## Apolipoprotein A-IV b, tandem duplicate 1 (apoa4b.1), Danio rerio

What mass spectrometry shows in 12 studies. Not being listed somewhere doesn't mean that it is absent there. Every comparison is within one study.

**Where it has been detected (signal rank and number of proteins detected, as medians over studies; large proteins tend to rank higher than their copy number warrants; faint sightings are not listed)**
- atrium  #100 of 5300 (1 study)
- larval trunk  #130 of 5700 (1 study)
- embryo  #98 of 1000 (2 studies, 50 to 140)
- ventricle  #220 of 5000 (1 study)
- heart  #120 of 1200 (1 study)
- heart atrium  #98 of 830 (1 study)
- eye  #260 of 1700 (2 studies, 170 to 340)
- liver  #580 of 5200 (1 study)
- heart ventricle  #190 of 440 (1 study)
- larva  #1400 of 6000 (1 study)
- sperm  #1300 of 4700 (1 study)

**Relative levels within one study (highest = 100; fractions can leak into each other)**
- fractions of heart ventricle: whole 100